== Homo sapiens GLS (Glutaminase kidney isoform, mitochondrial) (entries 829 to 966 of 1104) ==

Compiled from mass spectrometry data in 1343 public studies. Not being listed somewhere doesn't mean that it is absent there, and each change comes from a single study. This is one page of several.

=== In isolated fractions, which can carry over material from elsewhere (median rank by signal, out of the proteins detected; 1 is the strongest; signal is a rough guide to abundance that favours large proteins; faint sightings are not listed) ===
* cerebral cortex, microvessels [no. 850 of 6100 (1 study)]
* MDA-MB-231 cells, membranes [no. 750 of 4300 (1 study)]
* BLaER1 cells, chromatin [no. 800 of 4800 (1 study)]
* engineered vascular tissue, soluble extract [no. 1100 of 8100 (1 study)]
* hippocampus, lysis buffer extract [no. 800 of 4300 (1 study)]
* engineered vascular tissue, ECM-enriched extract (guanidine) [no. 1100 of 7800 (1 study)]
* EBV B lymphoblastoid cells, cell surface [no. 670 of 2700 (1 study)]
* HCT116 cells, nucleus [no. 840 of 4100 (2 studies, 700 to 970)]
* P493-6 cells, membranes [no. 700 of 2700 (1 study)]
* RPMI 8226 cells, cell surface [no. 680 of 2400 (1 study)]
* BV-173 cells, cell surface [no. 740 of 2500 (1 study)]
* kidney organoids, extracellular matrix [no. 1000 of 3500 (1 study)]
* HEK293 cells, nucleoplasm [no. 1000 of 3400 (1 study)]
* 16HBE14o- cells, microvesicles [no. 1100 of 3800 (1 study)]
* LAPC-4 cells, extracellular vesicles [no. 1600 of 5600 (1 study)]
* IMR-90 cells, soluble fraction [no. 2100 of 7100 (1 study)]

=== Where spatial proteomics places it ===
* mitochondrion [U2OS cells, NCI-H1975 cells, NCI-H2009 cells, Flp-In 293 cells, MRC-5 cells, HFFF2 cells, liver, HEK293 cells, SGBS adipocytes, THP-1 cells, iNeurons, A549 cells]

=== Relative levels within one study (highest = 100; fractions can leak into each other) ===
* kidney cancer cell lines 100, biliary tract cancer cell lines 66, endometrium cancer cell lines 56, ovary cancer cell lines 45, down to breast cancer cell lines 24
* HBMEC/ciB cells plasma membrane 100, HBMEC/ciB cells crude membranes 94, hCMEC/D3 cells plasma membrane 40, hCMEC/D3 cells crude membranes 36
* HCC1569 cells 100, HCC1937 cells 42, BT-549 cells 37, HCC70 cells 33, down to MCF7 cells 20
* BT-20 cells 100, HCC38 cells 98, MDA-MB-157 cells 62, HCC1143 cells 60, down to MCF7 cells 27
* HCC2157 cells 100, HCC1599 cells 75, HCC1937 cells 64, MDA-MB-231 cells 49, down to MDA-MB-468 cells 42
* cortical neurons 100, neural progenitor cells 37, induced pluripotent stem cells 31
* hepatic stellate cells 100, Kupffer cells 20, liver sinusoidal endothelial cells 15, hepatocytes 3
* foreskin fibroblasts 100, induced pluripotent stem cells 37, embryoid bodies 34
* RKO cells 100, induced pluripotent stem cells 31, HT-29 cells 25
* foreskin fibroblasts 100, embryonic stem cells 51, embryoid bodies 42
* foreskin fibroblasts 100, embryonic stem cells 56, embryoid bodies 45
* ACHN cells 100, A-498 cells 59, Caki-2 cells 41, Caki-1 cells 32, down to ECRF24 cells 14
* SD-1 cells 100, SET-2 cells 80, HL-60 cells 79, U-937 cells 69, down to MV4-11 cells 18
* SH-4 cells 100, SK-MEL-1 cells 98, SK-MEL-3 cells 82, G-361 cells 78, down to A375 cells 10
* MN-60 cells 100, TMD5 cells 67, TALL-104 cells 59, MHH-CALL-4 cells 56, down to RPMI-8402 cells 12
* SU.86.86 cells 100, TT cells 31, KYSE-270 cells 21, COR-L24 cells 11
* Hs 766T cells 100, AsPC-1 cells 83, PL45 cells 42, MIA PaCa-2 cells 16
* 2102Ep cells 100, foreskin fibroblasts 64, embryonic stem cells 47
* Caco-2 cells membranes 100, PNT2 cells membranes 15
* HFE cells 100, NUGC cells 57, MKN cells 45
* iPSC-derived endothelial cells 100, HUVEC 98, induced pluripotent stem cells 20
* fractions of trophectoderm stem cells: nanovesicles 100, whole 61, extracellular vesicles 9
* CAL-33 cells 100, SK-N-AS cells 78, Jurkat cells 63, HEK293T cells 48
* stromal vascular fraction 100, white adipose tissue 67, adipocytes 45
* U2OS cells 100, RPE1 cells 59, HEK293T cells 37, HCT116 cells 33
* SNU-182 cells 100, SNU-387 cells 36, HepG2 cells 26, HLE cells 21, down to HuH-1 cells 9
* NCI-H1975 cells 100, BLM cells 48, SK-MEL-2 cells 37, NCI-H2030 cells 31, down to MCF7 cells 8
* SW1990 cells 100, AsPC-1 cells 92, HPAC cells 59, Panc 10.05 cells 36, down to MIA PaCa-2 cells 22
* HepG2 cells 100, U2OS cells 62, A549 cells 44, GAMG cells 37, down to Jurkat cells 9
* SNU-182 cells 100, SNU-387 cells 36, HepG2 cells 26, HLE cells 21, down to HuH-1 cells 10
* NCI-H1975 cells culture medium 100, NCI-H23 cells culture medium 52, NCI-H1437 cells culture medium 27
* GIN31 cells 100, GIN8 cells 40, GIN28 cells 34, astrocytes 19
* GIN31 cells membranes 100, GIN8 cells membranes 43, GIN28 cells membranes 41, astrocytes membranes 23
* SK-OV-3 cells 100, JHOC-5 cells 50, IGROV1 cells 36, CaOV3 cells 28, down to NIH:OVCAR-3 cells 3
* gastric tumor tissue immune cells 100, gastric tumor stroma 63, gastric tumor tissue 39
* fractions of neural stem cells: cytosol 100, whole 76, nucleus 16
* terminal ileum 100, proximal colon 33, distal colon 32
* fractions of HEK293T cells: whole 100, REEP5-positive ER membrane vesicles 31, microsomes 27
* fractions of HEK293T cells: whole 100, SEC61b-positive ER membrane vesicles 40, microsomes 31
* fractions of MDA-MB-231 cells: motile vesicles 100, large extracellular vesicles 71, blebbisomes 48, small extracellular vesicles 4

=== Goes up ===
* 22Rv1 prostate cancer cells vs benign RWPE-1 cells, both in MEM, in human 22Rv1 prostate cancer cells vs human RWPE-1 benign prostate epithelial cells: 2.2x (n=3)
* thalidomide-degrader-resistant vs parental, in human A1847 ovarian cancer cells: 1.5x (n=4)
* riboflavin-deficient vs 1 µM riboflavin medium, 144 h, in human A375 melanoma cells: 1.9x (n=5)
* gefitinib (48 h) vs untreated, both with control siRNA, in human A431 epidermoid carcinoma cells: 1.5x (n=3)
* doxycycline-induced EWSR1-FLI1 knockdown vs untreated, in human A673 Ewing sarcoma cells with doxycycline-inducible EWSR1-FLI1 shRNA: 1.6x (n=3)
* osteogenic induction for 14 days vs growth medium (day 0), mock control cells, in human ASC/TERT1 adipose-derived mesenchymal stem cells carrying an empty vector: 6.7x (n=3)
* osteogenic induction for 14 days vs growth medium (day 0), control shRNA cells, in human ASC/TERT1 adipose-derived mesenchymal stem cells carrying a control shRNA vector: 4.8x (n=3)
* 96 h after BCR stimulation vs before stimulation, in primary chronic lymphocytic leukemia B cells from peripheral blood of patients, cultured ex vivo: 1.7x (n=6)
* primary colorectal cancer tumour vs normal colon tissue, in formalin-fixed paraffin-embedded tissue from colorectal cancer patients: 1.6x (n=16)
* colorectal cancer vs adenoma, in colorectal carcinoma tissue vs colorectal adenoma tissue: 1.7x (n=30)
* neurons vs neural progenitor cells, in cortical neurons differentiated from human induced pluripotent stem cells vs neural progenitor cells differentiated from human induced pluripotent stem cells: 2.4x (n=6)
* cortical organoids (IDMA medium) vs undifferentiated iPSCs, in 10-week cortical organoids differentiated from human induced pluripotent stem cells vs human induced pluripotent stem cells (UCLiOO017-A-1 line): 6.2x (n=3)
* cortical organoids (BrainPhys medium) vs undifferentiated iPSCs, in 10-week cortical organoids differentiated from human induced pluripotent stem cells vs human induced pluripotent stem cells (UCLiOO017-A-1 line): 15x (n=3)
* Plasmax vs DMEM culture medium, in human CRL-1620 brain cancer cells: 1.6x (n=3)
* Plasmax vs EMEM culture medium, in human CRL-1620 brain cancer cells: 1.6x (n=3)
* doxycycline-induced anti-PRSS35 shRNA vs anti-PRSS35 shRNA without doxycycline (DMSO), in extracellular matrix purified from cultured human dermal fibroblasts with inducible shRNA, treated with sorbitol: 3.2x (n=3)
* doxycycline-induced EWSR1-FLI1 knockdown vs untreated, in human EW-1 Ewing sarcoma cells with doxycycline-inducible EWSR1-FLI1 shRNA: 1.8x (n=3)
* 5 µM clomiphene citrate (24 h) vs untreated, in secretome of human fallopian tube secretory epithelial cells expanded in culture from tubal tissue: 1.7x (n=3)
* 5 µM DDI199 (48 h) vs untreated, in patient-derived GNS166 glioma stem cells: 2x (n=3)
* gefitinib-resistant HCC827/GR vs parental HCC827, in human HCC827 lung adenocarcinoma cells: 2.1x (n=3)
* TGFB1 (10 ng/mL, 48 h) vs untreated, in human HCCLM3 hepatocellular carcinoma cells: 2.1x (n=3)
* MRPS27 knockout vs wild type, in human HEK293 cells: 1.6x (n=4)
* ATPAF1, ATPAF2 and FMC1 triple knockout vs wild type, in mitoplasts from human HEK293 cells: 1.7x (n=2)
* chronic heat stress 39 °C for 1 day vs 37 °C, wild type, in human HEK293T cells: 2.2x (n=3)
* chronic heat stress 39 °C for 4 days vs 37 °C, wild type, in human HEK293T cells: 2.1x (n=3)
* chronic heat stress 39 °C for 4 days vs 37 °C, Hsp90α knockout, in human HEK293T cells: 1.5x (n=3)
* serum-free substitute vs fetal bovine serum at seeding, 2 weeks culture, in 3D spheroids of primary human hepatocytes: 1.8x (n=4)
* PHLDA1 silencing vs control shRNA, in human IMR-32 neuroblastoma cells stably transduced with shRNA lentivirus: 1.6x (n=5)
* Ngn2-induced neurons (18 days) vs hiPSCs, in human hiPSC-derived Ngn2-induced neurons vs human hiPSCs: 11x (n=2)
* day 1 vs day 0 of neuronal differentiation, in H9 human embryonic stem cells differentiating into induced neurons by NGN2 induction: 1.7x (n=2)
* day 2 vs day 0 of neuronal differentiation, in H9 human embryonic stem cells differentiating into induced neurons by NGN2 induction: 1.9x (n=2)
* day 4 vs day 0 of neuronal differentiation, in H9 human embryonic stem cells differentiating into induced neurons by NGN2 induction: 1.4x (n=2)
* 9 days of differentiation vs undifferentiated iPSCs, in human iPSC-derived NGN2-induced glial-free excitatory neurons (igNeurons) differentiated from iPSCs: 3.6x (n=3)
* day 40 neurons vs undifferentiated iPSCs, in human iPSC-derived NGN2-induced glial-free excitatory neurons (igNeurons) differentiated from iPSCs: 10x (n=3)
* day 7 of neuronal induction vs undifferentiated iPSCs, in human iPSC-derived cells carrying doxycycline-inducible NGN2, cultured feeder-free: 1.9x (n=3)
* day 14 of neuronal induction vs undifferentiated iPSCs, in human iPSC-derived cells carrying doxycycline-inducible NGN2, cultured feeder-free: 2x (n=3)
* pro-fibrotic conditions (no bFGF, higher seeding density) vs control (bFGF), in decellularized extracellular matrix deposited by iPSC-derived cardiac fibroblasts: 2.1x (n=3)
* day 60 vs day 5 of maturation, wild type, in human iPSC-derived cardiomyocytes: 1.8x (n=3)
* day 60 vs day 5 of maturation, cTnC D65A mutant, in human iPSC-derived cardiomyocytes: 2.2x (n=3)
* iPSC-derived endothelial cells (day 21) vs undifferentiated iPSCs, in human iPSC-derived endothelial cells vs human induced pluripotent stem cells: 4.6x (n=3)
* day 17 of differentiation vs day 0, in human induced pluripotent stem cells differentiated into keratinocytes in culture: 3.6x (n=5)
* day 3 of neuronal differentiation vs undifferentiated iPSCs, in human KOLF2.1J iPSCs differentiated into neurons in culture: 1.6x (n=5)
* day 10 of neuronal differentiation vs undifferentiated iPSCs, in human KOLF2.1J iPSCs differentiated into neurons in culture: 1.6x (n=5)
* day 14 of neuronal differentiation vs undifferentiated iPSCs, in human KOLF2.1J iPSCs differentiated into neurons in culture: 1.6x (n=5)
* day 21 of neuronal differentiation vs undifferentiated iPSCs, in human KOLF2.1J iPSCs differentiated into neurons in culture: 1.9x (n=5)
* day 28 of neuronal differentiation vs undifferentiated iPSCs, in human KOLF2.1J iPSCs differentiated into neurons in culture: 1.8x (n=5)
* day 1 vs day 0 of doxycycline-induced NGN3 differentiation, in human NGN3-inducible iPSC-derived neurons (NGN3m line) differentiated in culture: 1.6x (n=3)
* day 3 vs day 0 of doxycycline-induced NGN3 differentiation, in human NGN3-inducible iPSC-derived neurons (NGN3m line) differentiated in culture: 1.7x (n=3)
* day 5 vs day 0 of doxycycline-induced NGN3 differentiation, in human NGN3-inducible iPSC-derived neurons (NGN3m line) differentiated in culture: 2.3x (n=3)
* day 4 of differentiation vs day 0 iPSCs, in human Ff-I01 iPSCs differentiated into hepatocyte-like cells in 2D culture: 3.6x (n=2)
* day 7 of differentiation vs day 0 iPSCs, in human Ff-I01 iPSCs differentiated into hepatocyte-like cells in 2D culture: 3.8x (n=3)
* day 9 of differentiation vs day 0 iPSCs, in human Ff-I01 iPSCs differentiated into hepatocyte-like cells in 2D culture: 2.7x (n=3)
* day 11 of differentiation vs day 0 iPSCs, in human Ff-I01 iPSCs differentiated into hepatocyte-like cells in 2D culture: 2.1x (n=3); this study has 2 more such comparisons
* apical-out suspension culture vs Matrigel culture, both in differentiation medium for 6 days, in human jejunal enteroids derived from adult stem cells: 6.5x (n=4)
* hepatocellular carcinoma tumor vs adjacent non-tumor tissue, in liver tissue from patients with hepatocellular carcinoma: 3.6x (n=124)
* hepatocellular carcinoma tumor vs adjacent non-tumorous liver, in immune cell-depleted cell pellets (tumor, hepatocyte and stromal cells) from liver tissue of patients with hepatocellular carcinoma: 3x (n=29)
* LNCaP prostate cancer cells vs benign RWPE-1 cells, both in MEM, in human LNCaP prostate cancer cells vs human RWPE-1 benign prostate epithelial cells: 1.6x (n=3)
* CL1-5 cell line vs CL1-0 cell line, in membrane proteins from human lung adenocarcinoma cell lines: 3.2x (n=3)
* TGF-β1 vs untreated, in human LX-2 hepatic stellate cell line lysates: 1.5x (n=6)
* M1 macrophages vs monocytes, in monocyte-derived myeloid cells from healthy human blood donors vs monocytes from healthy human blood donors: 11x (n=3)
* M2 macrophages vs monocytes, in monocyte-derived myeloid cells from healthy human blood donors vs monocytes from healthy human blood donors: 12x (n=3)
* FGF2 (24 h) vs control, in human MCF-7 breast cancer cells: 2.7x (n=3)
* FGF4 (24 h) vs control, in human MCF-7 breast cancer cells: 2.6x (n=3)
* radioresistant vs parental (radiosensitive), in human MDA-MB-231 triple-negative breast cancer cells: 1.9x (n=3)
* doxycycline-induced EWSR1-FLI1 knockdown vs untreated, in human MHH-ES-1 Ewing sarcoma cells with doxycycline-inducible EWSR1-FLI1 shRNA: 2.4x (n=3)
* PMA vs untreated, in human MO3.13 oligodendroglial cell line: 1.7x (n=3)
* M1 polarization (LPS + IFN-gamma) vs M2 polarization (IL-4 + IL-13), in in vitro polarized macrophages derived from blood monocytes of healthy donors: 2.3x (n=3)
* CAF-induced MDSC vs immature dendritic cells, in monocyte-derived myeloid cells from healthy human blood donors: 1.5x (n=3)
* day 59 duct-like organoids vs day 13 pancreatic progenitors, in pancreatic cells differentiated in vitro from human embryonic stem cell line HUES8: 1.9x (n=3)
* 5 uM brequinar (7 days) vs DMSO, in human PaTu-8902 pancreatic cancer cells: 1.6x (n=3)
* ZNF217 knockout vs wild type, in human RC-K8 lymphoma cell clones: 1.9x (n=4)
* 12 h after enzymatic dissociation vs undissociated monolayer, in human induced pluripotent stem cell-derived retinal pigment epithelium monolayers: 1.5x (n=3)
* 48 h after enzymatic dissociation vs undissociated monolayer, in human induced pluripotent stem cell-derived retinal pigment epithelium monolayers: 1.4x (n=3)
* enlarged cells vs contact-inhibited cells, both in palbociclib for 6 days, in human RPE1 cells arrested in G1 with palbociclib: 1.3x (n=3)
* 10-fold excess cysteine vs complete medium (24 h), in human SKBR3 cells: 3.7x (n=3)
* MZ1-resistant vs parental, in human SUM159 breast cancer cells: 2x (n=4)
* SW620 vs SW480 cells, in human SW620 colorectal adenocarcinoma cells vs human SW480 colorectal adenocarcinoma cells: 1.3x (n=3)
* chronic vs acute stimulation at day 8, in in vitro stimulated primary human T cells: 1.6x (n=3)
* day 90 vs day 60, in intact dorsal forebrain-enriched telencephalic organoids grown from human H9 embryonic stem cells: 1.5x (n=3)
* TNF plus cycloheximide (24 h) vs before treatment, in culture supernatant of human THP-1 cells: quantified only in 24 h (n=4)
* prostratin vs untreated, in human U1 promonocytic cells latently infected with HIV-1: 1.3x (n=3)